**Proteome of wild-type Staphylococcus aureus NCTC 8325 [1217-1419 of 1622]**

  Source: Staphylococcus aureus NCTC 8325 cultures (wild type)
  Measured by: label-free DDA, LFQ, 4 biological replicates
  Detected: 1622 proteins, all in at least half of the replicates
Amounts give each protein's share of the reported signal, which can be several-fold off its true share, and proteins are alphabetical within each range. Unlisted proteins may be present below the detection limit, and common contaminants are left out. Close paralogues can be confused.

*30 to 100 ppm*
  addB ATP-dependent helicase/deoxyribonuclease subunit B
  hflX GTPase HflX
  hptR Transcriptional regulatory protein HptR
  lacB Galactose-6-phosphate isomerase subunit LacB
  mcsA Protein-arginine kinase activator protein
  metN2 Methionine import ATP-binding protein MetN 2
  miaA tRNA dimethylallyltransferase
  nrdI Protein NrdI
  plsY Glycerol-3-phosphate acyltransferase
  purN Phosphoribosylglycinamide formyltransferase
  recF DNA replication and repair protein RecF
  rpsN Small ribosomal subunit protein uS14A
  SAOUHSC_00117 Capsular polysaccharide biosynthesis protein Cap5D, putative
  SAOUHSC_00142 Formate dehydrogenase
  SAOUHSC_00156 DUF871 domain-containing protein
  SAOUHSC_00182 Isoprenylcysteine carboxyl methyltransferase family protein
  SAOUHSC_00342 Chromosome partioning protein, ParB family, putative
  SAOUHSC_00398 Restriction modification system specificity subunit, putative
  SAOUHSC_00410 CobW C-terminal domain-containing protein
  SAOUHSC_00426 Lipoprotein
  SAOUHSC_00606 HD domain-containing protein
  SAOUHSC_00633 Na_H_Exchanger domain-containing protein
  SAOUHSC_00667 Putative hemin import ATP-binding protein HrtA
  SAOUHSC_00676 Cupin_5 domain-containing protein
  SAOUHSC_00693 Amino acid ABC transporter ATP-binding/permease protein
  SAOUHSC_00801 Protein translocase subunit SecG
  SAOUHSC_00858 DUF72 domain-containing protein
  SAOUHSC_00870 Teichoic acid D-alanyltransferase
  SAOUHSC_01049 Spermidine/putrescine ABC transporter, spermidine/putrescine-binding protein, putative
  SAOUHSC_01119 Uncharacterized protein
  SAOUHSC_01155 YggT family protein
  SAOUHSC_01412 VWFA domain-containing protein
  SAOUHSC_01890 NAD_binding_9 domain-containing protein
  SAOUHSC_01966 Multidrug ABC transporter ATP-binding protein
  SAOUHSC_02113 RNA methyltransferase, TrmA family, putative
  SAOUHSC_02146 Peptidase C45 hydrolase domain-containing protein
  SAOUHSC_02147 DUF4097 domain-containing protein
  SAOUHSC_02246 Fe/B12 periplasmic-binding domain-containing protein
  SAOUHSC_02404 DUF1542 domain-containing protein
  SAOUHSC_02556 Acyl-CoA dehydrogenase
  SAOUHSC_02618 ABC-2 type transporter transmembrane domain-containing protein
  SAOUHSC_02626 Uncharacterized protein
  SAOUHSC_02631 HTH tetR-type domain-containing protein
  SAOUHSC_02695 DUF4467 domain-containing protein
  SAOUHSC_02708 Gamma-hemolysin h-gamma-ii subunit, putative
  SAOUHSC_02724 Uncharacterized protein
  SAOUHSC_02739 2-dehydropantoate 2-reductase
  SAOUHSC_02757 Antitoxin
  SAOUHSC_02809 Gluconate operon transcriptional repressor, putative
  tcaA Membrane-associated protein TcaA
  tilS tRNA(Ile)-lysidine synthase
  ung Uracil-DNA glycosylase

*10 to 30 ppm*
  acpS Holo-[acyl-carrier-protein] synthase
  arcR HTH-type transcriptional regulator ArcR
  aroB 3-dehydroquinate synthase
  chp Chemotaxis inhibitory protein
  clfA Clumping factor A
  clfB Clumping factor B
  cntD Metal-staphylopine import system ATP-binding protein CntD
  cobB NAD-dependent protein deacetylase
  dapB 4-hydroxy-tetrahydrodipicolinate reductase
  dinG 3'-5' exonuclease DinG
  glcT Protein GlcT
  graS Sensor histidine kinase GraS
  gtfB UDP-N-acetylglucosamine--peptide N-acetylglucosaminyltransferase stabilizing protein GtfB
  hisC Histidinol-phosphate aminotransferase
  hrcA Heat-inducible transcription repressor HrcA
  lacC Tagatose-6-phosphate kinase
  lipL Octanoyl-[GcvH]:protein N-octanoyltransferase
  lyrA Lysostaphin resistance protein A
  metE 5-methyltetrahydropteroyltriglutamate--homocysteine methyltransferase
  mnhG1 Na(+)/H(+) antiporter subunit G1
  mobA Probable molybdenum cofactor guanylyltransferase
  mraY Phospho-N-acetylmuramoyl-pentapeptide-transferase
  nadD Probable nicotinate-nucleotide adenylyltransferase
  norB Quinolone resistance protein NorB
  nreB Oxygen sensor histidine kinase NreB
  pcrB Heptaprenylglyceryl phosphate synthase
  prmC Release factor glutamine methyltransferase
  psuG Pseudouridine-5-phosphate glycosidase
  ptpB Low molecular weight protein-tyrosine-phosphatase PtpB
  pyrE Orotate phosphoribosyltransferase
  Q2FX21 Conserved hypothetical phage protein
  queC 7-cyano-7-deazaguanine synthase
  recU Holliday junction resolvase RecU
  rimP Ribosome maturation factor RimP
  rnpA Ribonuclease P protein component
  SAOUHSC_00022 YycH domain-containing protein
  SAOUHSC_00023 YycI domain-containing protein
  SAOUHSC_00096 Transcriptional regulator, GntR family, putative
  SAOUHSC_00105 Phosphonate ABC transporter, substrate-binding protein, putative
  SAOUHSC_00134 Uncharacterized protein
  SAOUHSC_00176 Maltodextrin-binding protein
  SAOUHSC_00197 Glutaryl-CoA dehydrogenase
  SAOUHSC_00234 HTH gntR-type domain-containing protein
  SAOUHSC_00287 Putative hemin import ATP-binding protein HrtA
  SAOUHSC_00319 Bac_luciferase domain-containing protein
  SAOUHSC_00334 ABC-2 transporter permease
  SAOUHSC_00337 Cyclase family protein
  SAOUHSC_00397 Site-specific DNA-methyltransferase (adenine-specific)
  SAOUHSC_00428 Uncharacterized protein
  SAOUHSC_00455 PSP1 C-terminal domain-containing protein
  SAOUHSC_00457 MTS domain-containing protein
  SAOUHSC_00547 Glycos_transf_1 domain-containing protein
  SAOUHSC_00569 APC family permease
  SAOUHSC_00580 UPF0741 protein SAOUHSC_00580
  SAOUHSC_00642 Transport permease protein
  SAOUHSC_00661 Abhydrolase_3 domain-containing protein
  SAOUHSC_00678 DUF402 domain-containing protein
  SAOUHSC_00692 ABC transporter ATP-binding protein/permease
  SAOUHSC_00702 PPC domain-containing protein
  SAOUHSC_00706 Lactose phosphotransferase system repressor
  SAOUHSC_00713 Glyco_trans_2-like domain-containing protein
  SAOUHSC_00716 DoxX family protein
  SAOUHSC_00730 DNA helicase
  SAOUHSC_00736 Putative lipid kinase SAOUHSC_00736
  SAOUHSC_00754 EMYY motif lipoprotein
  SAOUHSC_00759 ThrE domain-containing protein
  SAOUHSC_00784 Tetratricopeptide repeat protein
  SAOUHSC_00827 Histidine phosphatase family protein
  SAOUHSC_00902 Signal peptidase I
  SAOUHSC_00939 Globin
  SAOUHSC_00948 AI-2E family transporter
  SAOUHSC_00960 5_nucleotid_C domain-containing protein
  SAOUHSC_00982 Isochorismate synthase
  SAOUHSC_01044 UPF0223 protein SAOUHSC_01044
  SAOUHSC_01114 Fibrinogen-binding protein
  SAOUHSC_01137 Noncanonical pyrimidine nucleotidase, YjjG family
  SAOUHSC_01152 Purine nucleoside phosphorylase
  SAOUHSC_01165 Uracil permease, putative
  SAOUHSC_01260 CDP-diacylglycerol--glycerol-3-phosphate 3-phosphatidyltransferase
  SAOUHSC_01270 YlbF family regulator
  SAOUHSC_01297 Uncharacterized protein
  SAOUHSC_01318 Uncharacterized protein
  SAOUHSC_01324 Uncharacterized protein
  SAOUHSC_01474 CCA tRNA nucleotidyltransferase
  SAOUHSC_01600 HTH araC/xylS-type domain-containing protein
  SAOUHSC_01648 Uncharacterized protein
  SAOUHSC_01706 Fido domain-containing protein
  SAOUHSC_01710 Acetyl-CoA carboxylase, biotin carboxyl carrier protein, putative
  SAOUHSC_01711 AHS2 domain-containing protein
  SAOUHSC_01712 AHS1 domain-containing protein
  SAOUHSC_01761 DUF4930 family protein
  SAOUHSC_01768 DNA-3-methyladenine glycosylase I
  SAOUHSC_01773 Uroporphyrinogen-III synthase
  SAOUHSC_01781 Uncharacterized protein
  SAOUHSC_01825 Aminotran_5 domain-containing protein
  SAOUHSC_01831 Uncharacterized protein
  SAOUHSC_01833 D-3-phosphoglycerate dehydrogenase
  SAOUHSC_01877 Radical SAM core domain-containing protein
  SAOUHSC_01889 Riboflavin biosynthesis protein RibD
  SAOUHSC_01932 Type I restriction-modification enzyme, S subunit, EcoA family, putative
  SAOUHSC_01991 ABC transporter, permease protein, putative
  SAOUHSC_02003 Putative multidrug export ATP-binding/permease protein SAOUHSC_02003
  SAOUHSC_02004 Nucleoside triphosphate/diphosphate phosphatase
  SAOUHSC_02097 YihY/virulence factor BrkB family protein
  SAOUHSC_02100 DUF2154 domain-containing protein
  SAOUHSC_02129 Staphostatin_A domain-containing protein
  SAOUHSC_02135 Prephenate dehydratase
  SAOUHSC_02139 Pyrazinamidase/nicotinamidase, putative
  SAOUHSC_02148 DUF1700 domain-containing protein
  SAOUHSC_02154 ABC transporter, ATP-binding protein, putative
  SAOUHSC_02155 HTH gntR-type domain-containing protein
  SAOUHSC_02244 Probable succinyl-diaminopimelate desuccinylase
  SAOUHSC_02259 CN hydrolase domain-containing protein
  SAOUHSC_02307 bPH_2 domain-containing protein
  SAOUHSC_02319 Rod shape-determining protein RodA
  SAOUHSC_02374 Peptidase M20 domain-containing protein 2
  SAOUHSC_02448 Alpha/beta hydrolase
  SAOUHSC_02450 PTS system lactose-specific EIICB component
  SAOUHSC_02451 PTS system lactose-specific EIIA component
  SAOUHSC_02468 Acetolactate synthase, putative
  SAOUHSC_02545 ThiF domain-containing protein
  SAOUHSC_02546 Molybdenum transport ATP-binding protein ModC, putative
  SAOUHSC_02601 Na+/H+ antiporter, putative
  SAOUHSC_02614 Aldose 1-epimerase
  SAOUHSC_02621 Putative 3-methyladenine DNA glycosylase
  SAOUHSC_02622 Sodium/glutamate symporter
  SAOUHSC_02668 DUF3139 domain-containing protein
  SAOUHSC_02698 Amino acid ABC transproter, permease protein, putative
  SAOUHSC_02723 Glycerate kinase, putative
  SAOUHSC_02727 Peptidase_C39_2 domain-containing protein
  SAOUHSC_02846 Acyl-CoA thioesterase
  SAOUHSC_02852 HTH lysR-type domain-containing protein
  SAOUHSC_02855 LysM domain protein
  SAOUHSC_02861 Methylated-DNA--protein-cysteine methyltransferase
  SAOUHSC_02866 SSD domain-containing protein
  SAOUHSC_02898 SDR family NAD(P)-dependent oxidoreductase
  SAOUHSC_02910 Uncharacterized protein
  SAOUHSC_02936 Lactamase_B domain-containing protein
  SAOUHSC_02991 Flavin_Reduct domain-containing protein
  sarX HTH-type transcriptional regulator SarX
  sbcD Nuclease SbcCD subunit D
  sdrD Serine-aspartate repeat-containing protein D
  sfnaB Staphyloferrin A synthase
  sraP Serine-rich adhesin for platelets
  tadA tRNA-specific adenosine deaminase
  tarB Teichoic acid glycerol-phosphate primase
  tmcAL tRNA(Met) cytidine acetate ligase
  walK Sensor protein kinase WalK
  xerC Tyrosine recombinase XerC
  xerD Tyrosine recombinase XerD
  ybeY Endoribonuclease YbeY